== TGGT1_263180 (myosin D) in Toxoplasma gondii ==

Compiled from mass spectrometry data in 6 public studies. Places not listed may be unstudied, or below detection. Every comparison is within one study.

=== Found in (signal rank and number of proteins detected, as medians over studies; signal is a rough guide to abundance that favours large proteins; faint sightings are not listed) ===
  tachyzoites | rank 200 of 4400 (3 studies, 67 to 260)
  cultured cells | rank 260 of 2600 (1 study)

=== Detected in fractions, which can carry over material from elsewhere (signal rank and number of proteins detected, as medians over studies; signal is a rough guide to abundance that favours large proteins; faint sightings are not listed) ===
  tachyzoites, secreted proteins | rank 140 of 610 (1 study)

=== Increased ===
  1% oxygen vs 21% oxygen, in parasites with RNA-binding-deficient TgPRO mutant [Toxoplasma gondii tachyzoites (RH dKU80 background) complemented with TgPRO, grown in human fibroblasts and isolated]: 1.3x (n=3)